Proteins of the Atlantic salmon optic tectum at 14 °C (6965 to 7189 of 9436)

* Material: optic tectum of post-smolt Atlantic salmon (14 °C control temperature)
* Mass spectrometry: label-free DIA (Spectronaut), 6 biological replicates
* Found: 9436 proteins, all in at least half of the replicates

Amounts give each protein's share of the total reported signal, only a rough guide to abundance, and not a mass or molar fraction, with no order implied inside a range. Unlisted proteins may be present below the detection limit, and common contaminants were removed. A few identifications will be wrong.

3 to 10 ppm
* adgrb3, Brain-specific angiogenesis inhibitor 3
* adgrl3, Latrophilin-3 isoform X1
* aktip, AKT-interacting protein
* ANX2A, Annexin
* arhgap18, Rho GTPase-activating protein 18 isoform X1
* asap1, arf-GAP with SH3 domain, ANK repeat and PH domain-containing protein 1
* babam1, BRISC and BRCA1-A complex member 1
* baiap3, BAI1-associated protein 3
* cdc40, Pre-mRNA-processing factor 17
* chid1, Chitinase domain containing 1-like
* cnnm3, Metal transporter
* CNPY1, Canopy-1
* col14a1, Collagen alpha-1(XIV) chain isoform X1
* DHB14, 17-beta-hydroxysteroid dehydrogenase 14
* dis3, Exosome complex exonuclease RRP44 isoform X3
* dpp7, Dipeptidyl peptidase 2
* ERGI2, Endoplasmic reticulum-Golgi intermediate compartment protein
* FABD, Malonyl CoA-acyl carrier protein transacylase, mitochondrial
* fam175b, BRISC complex subunit Abro1 isoform X1
* fam73b, Protein FAM73B isoform X1
* fbxo21, F-box only protein 21 isoform X1
* gpam, Glycerol-3-phosphate acyltransferase 1, mitochondrial
* herc4, Probable E3 ubiquitin-protein ligase HERC4 isoform X1
* jam3, Junctional adhesion molecule C isoform X1
* LG3BP, Galectin-3-binding protein
* LOC100380671, Atlastin-2 isoform X1
* LOC100380703, Protein FAM134A
* LOC100380732, GRB2-associated-binding protein 1 isoform X1
* LOC106560226, Disabled homolog 1-like isoform X1
* LOC106560379, GDP-L-fucose synthase
* LOC106560416, Ubiquitin carboxyl-terminal hydrolase CYLD-like
* LOC106560442, Protein FAM102B-like isoform X1
* LOC106560570, Anoctamin
* LOC106561189, FERM domain-containing protein 4A-like isoform X1
* LOC106561208, Voltage-dependent calcium channel subunit alpha-2/delta-1-like isoform X1
* LOC106561322, ELKS/Rab6-interacting/CAST family member 1-like isoform X1
* LOC106561360, Protein C12orf4 homolog isoform X1
* LOC106561669, Vesicle transport protein GOT1B-like
* LOC106561755, CTD small phosphatase-like protein 2-A
* LOC106561979, Uncharacterized protein KIAA0754
* LOC106562089, Copine-7-like isoform X1
* LOC106562285, Dual specificity protein phosphatase 22-A-like isoform X1
* LOC106562367, Tubby-like protein
* LOC106562375, Protein LSM14 homolog A-like isoform X1
* LOC106562384, adenylate cyclase
* LOC106562779, Secretory carrier-associated membrane protein
* LOC106563469, FERM domain-containing protein FRMD8P1
* LOC106563852, Protein furry homolog
* LOC106564027, Netrin receptor UNC5
* LOC106564691, VPS10 domain-containing receptor SorCS3-like isoform X1
* LOC106565100, Pleckstrin homology domain-containing family A member 6-like isoform X1
* LOC106565365, Unconventional myosin-VI
* LOC106565665, Transporter
* LOC106566000, Voltage-dependent calcium channel subunit alpha-2/delta-2-like isoform X1
* LOC106566534, Complement C1q tumor necrosis factor-related protein 3-like
* LOC106566758, Cat eye syndrome critical region protein 5-like
* LOC106566817, receptor protein-tyrosine kinase
* LOC106566907, Disks large-associated protein 4-like isoform X1
* LOC106566983, mitogen-activated protein kinase
* LOC106567158, Plexin-A2-like
* LOC106567509, SH3 and PX domain-containing protein 2B-like isoform X1
* LOC106568014, Zinc finger protein 346-like isoform X1
* LOC106568029, 60S ribosomal protein L36a-like
* LOC106568399, Integrin alpha-2-like
* LOC106568736, Formin-binding protein 1-like isoform X1
* LOC106568865, UBX domain-containing protein 7-like
* LOC106568947, Phosphodiesterase
* LOC106569189, Apoptosis regulator Bcl-2-like isoform X1
* LOC106569519, Endophilin-A2-like isoform X1
* LOC106569622, Ran-binding protein 3-like isoform X1
* LOC106570014, Adenylate kinase 2, mitochondrial
* LOC106570109, Pre-B-cell leukemia transcription factor-interacting protein 1-like isoform X1
* LOC106570193, Rho guanine nucleotide exchange factor 2-like isoform X1
* LOC106570444, Protein zer-1 homolog
* LOC106570833, Titin-like isoform X1
* LOC106571192, Nuclear receptor-binding protein-like
* LOC106572219, Coiled-coil domain-containing protein 22
* LOC106572434, IQ motif and SEC7 domain-containing protein 2-like
* LOC106572701, adenylate cyclase
* LOC106572753, Eukaryotic translation initiation factor 4B-like isoform X1
* LOC106572806, Filaggrin-2-like
* LOC106573059, Calcium/calmodulin-dependent protein kinase type 1D-like isoform X1
* LOC106573106, Kinesin-like protein KIF21A isoform X4
* LOC106573618, Serine/threonine-protein phosphatase 6 regulatory subunit 3-like isoform X1
* LOC106573927, Microtubule-associated protein 1B-like
* LOC106574075, Nuclear factor 1
* LOC106574230, WD repeat, SAM and U-box domain-containing protein 1
* LOC106574260, CLIP-associating protein 1-like isoform X1
* LOC106574731, Protein SON-like isoform X1
* LOC106574807, MOB-like protein phocein
* LOC106574819, Kalirin-like
* LOC106575000, General transcription factor IIF subunit 2
* LOC106576039, SLIT-ROBO Rho GTPase-activating protein 1-like isoform X1
* LOC106576708, Uncharacterized protein LOC106576708
* LOC106576794, TATA-binding protein-associated factor 172-like
* LOC106576815, Rab11 family-interacting protein 2-like
* LOC106576820, Sphingosine-1-phosphate lyase 1-like
* LOC106577399, Hormone-sensitive lipase-like isoform X1
* LOC106577493, VPS10 domain-containing receptor SorCS2-like isoform X1
* LOC106577505, Apolipoprotein A-IV-like
* LOC106577625, Multiple PDZ domain protein-like isoform X1
* LOC106577794, Apoptotic chromatin condensation inducer in the nucleus-like isoform X1
* LOC106577852, Vang-like protein
* LOC106577888, Proline-, glutamic acid- and leucine-rich protein 1
* LOC106577923, Phosphatidylinositol-3,5-bisphosphate 3-phosphatase
* LOC106579308, Calcium-binding and coiled-coil domain-containing protein 2-like
* LOC106579886, U5 small nuclear ribonucleoprotein 200 kDa helicase
* LOC106580118, Serine/threonine-protein kinase Chk2-like isoform X1
* LOC106580199, Peptidyl-prolyl cis-trans isomerase
* LOC106580461, Golgin subfamily A member 3-like isoform X1
* LOC106580836, Golgin subfamily A member 6-like protein 22
* LOC106581158, Leucine-rich repeat and fibronectin type III domain-containing protein 1-like
* LOC106581162, Protein Smaug homolog 2-like isoform X1
* LOC106581163, RNA polymerase II-associated factor 1 homolog
* LOC106581325, Heterogeneous nuclear ribonucleoprotein R-like isoform X1
* LOC106581407, Ragulator complex protein LAMTOR1
* LOC106581557, Fibronectin type-III domain-containing protein 3A-like
* LOC106581605, Nectin-1-like
* LOC106581638, Zinc finger protein ZIC 2-like
* LOC106582180, BTB/POZ domain-containing protein KCTD4-like
* LOC106582438, 1-acyl-sn-glycerol-3-phosphate acyltransferase gamma-like isoform X2
* LOC106582498, Nucleoporin NUP35
* LOC106582508, DnaJ homolog subfamily B member 6-like
* LOC106582563, Beta-galactosidase
* LOC106582711, Neuron navigator 1-like isoform X1
* LOC106582930, Serine/arginine-rich splicing factor 10-like
* LOC106583335, Inositol polyphosphate 1-phosphatase-like
* LOC106583399, Endophilin-A3-like isoform X1
* LOC106583563, Transmembrane prolyl 4-hydroxylase-like
* LOC106583764, Arf-GAP with coiled-coil, ANK repeat and PH domain-containing protein
* LOC106584135, Nucleoprotein TPR
* LOC106584221, CTP synthase
* LOC106585103, hexokinase
* LOC106585399, Lipocalin-like
* LOC106586417, Protein disulfide-isomerase A5-like
* LOC106587230, SH2 domain-containing adapter protein F-like isoform X1
* LOC106587266, Cytoplasmic tRNA 2-thiolation protein 2
* LOC106587652, Paired amphipathic helix protein Sin3a-like isoform X1
* LOC106587985, NAD(P)H dehydrogenase [quinone] 1-like
* LOC106588184, Secretory carrier-associated membrane protein
* LOC106588449, Protein shisa-7-like isoform X1
* LOC106589039, Protein 4.1-like isoform X1
* LOC106589900, Brain-specific angiogenesis inhibitor 1-associated protein 2
* LOC106590427, Dipeptidyl aminopeptidase-like protein 6 isoform X1
* LOC106592100, Calcium-binding mitochondrial carrier protein SCaMC-3-like
* LOC106597522, Interferon-induced guanylate-binding protein 1-like
* LOC106599290, Regulator of G-protein signaling 12-like
* LOC106599692, BTB/POZ domain-containing protein KCTD1 isoform X1
* LOC106600207, Caspase-8-like
* LOC106600544, Uncharacterized protein isoform X1
* LOC106600942, Alpha-actinin-1-like isoform X3
* LOC106601156, Glutamate receptor
* LOC106601330, Protein Hook homolog 2-like isoform X1
* LOC106603396, Connector enhancer of kinase suppressor of ras 2-like isoform X1
* LOC106603544, dolichyl-diphosphooligosaccharide--protein glycotransferase
* LOC106604535, Follistatin-related protein 5-like isoform X1
* LOC106605451, Transcriptional repressor p66-beta-like isoform X1
* LOC106605491, Activating signal cointegrator 1 complex subunit 3-like
* LOC106605918, Zinc finger protein 318-like
* LOC106607149, Cdc42 effector protein 1-like
* LOC106607321, SRC kinase signaling inhibitor 1-like isoform X1
* LOC106607680, Bifunctional protein GlmU-like
* LOC106607750, Protein-L-isoaspartate(D-aspartate) O-methyltransferase isoform X1
* LOC106607865, Delta(14)-sterol reductase LBR
* LOC106608472, Testican-2-like isoform X1
* LOC106608684, Transcription factor p65 homolog
* LOC106608922, Collagen alpha-5(IV) chain-like isoform X1
* LOC106608945, Probable N-acetyltransferase 16
* LOC106609263, Aryl hydrocarbon receptor nuclear translocator-like
* LOC106609562, Cytoskeleton-associated protein 4-like
* LOC106609939, Protocadherin Fat 1-like isoform X1
* LOC106610810, Polyadenylate-binding protein
* LOC106611026, Calcium permeable stress-gated cation channel 1-like isoform X1
* LOC106611309, ribose-5-phosphate isomerase
* LOC106611523, Chloride intracellular channel protein
* LOC106611536, Protein farnesyltransferase/geranylgeranyltransferase type-1 subunit alpha-like
* LOC106611718, Sodium/hydrogen exchanger
* LOC106613070, Heat shock 70 kDa protein 13
* LOC106613083, A-kinase anchor protein 1, mitochondrial-like isoform X1
* LOC106613655, Coiled-coil domain-containing protein 124-like
* LOC106613885, methylcrotonoyl-CoA carboxylase
* LOC106613901, Epidermal growth factor receptor substrate 15-like isoform X1
* lrsam1, E3 ubiquitin-protein ligase LRSAM1
* ltn1, E3 ubiquitin-protein ligase listerin
* MAPK2, non-specific serine/threonine protein kinase
* mark3, non-specific serine/threonine protein kinase
* MCA3, Eukaryotic translation elongation factor 1 epsilon-1
* mvk, Mevalonate kinase
* nit1, Nitrilase homolog 1
* nle1, Notchless protein homolog 1
* nme3, Nucleoside diphosphate kinase
* nploc4, Nuclear protein localization protein 4 homolog
* nup37, Nucleoporin Nup37 isoform X1
* paip1, Polyadenylate-binding protein-interacting protein 1
* pdia5, Protein disulfide-isomerase A5 isoform X1
* PRP19, Pre-mRNA-processing factor 19
* PRVB2, Parvalbumin beta 2
* PSMB8a, Proteasome subunit beta
* PTPS, 6-pyruvoyl tetrahydrobiopterin synthase
* ralgapa1, Ral GTPase-activating protein subunit alpha-1 isoform X1
* RFC2, Replication factor C subunit 2
* RM30, 39S ribosomal protein L30, mitochondrial
* rnf41, E3 ubiquitin-protein ligase NRDP1
* rpb4, DNA-directed RNA polymerase subunit
* scn4a, Sodium channel protein
* sfpq, Splicing factor, proline- and glutamine-rich isoform X1
* sh2b1, SH2B adapter protein 1 isoform X3
* snap29, Synaptosomal-associated protein 29
* snx15, Sorting nexin-15
* snx33, Sorting nexin
* ST1S3, Sulfotransferase
* sugt1, Protein SGT1 homolog isoform X1
* SURF1, SURF1-like protein
* tbck, TBC domain-containing protein kinase-like protein isoform X1
* TCPG, T-complex protein 1 subunit gamma
* tenm2, Teneurin-2 isoform X1
* TM163, Transmembrane protein 163
* TRM1, tRNA (guanine(26)-N(2))-dimethyltransferase
* ube2r2, Ubiquitin-conjugating enzyme E2 R2 isoform X1
* UBQL4, Ubiquilin-4
* ubr7, E3 ubiquitin-protein ligase UBR7 isoform X1
* vps13d, Vacuolar protein sorting-associated protein 13D isoform X1
* vps26b, Vacuolar protein sorting-associated protein 26B
* wdr91, WD repeat-containing protein 91
* YBX2A, Y-box-binding protein 2-A